== CYB561D2 ascorbate ferrireductase (transmembrane), Sus scrofa [F1SJ21] ==

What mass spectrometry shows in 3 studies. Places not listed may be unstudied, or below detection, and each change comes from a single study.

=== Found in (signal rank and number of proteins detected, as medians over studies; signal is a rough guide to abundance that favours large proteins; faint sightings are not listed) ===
cecum: #1500 of 3500 (1 study)
pancreas: #4000 of 6900 (1 study)
pancreatic ductal organoids: #5100 of 8300 (1 study)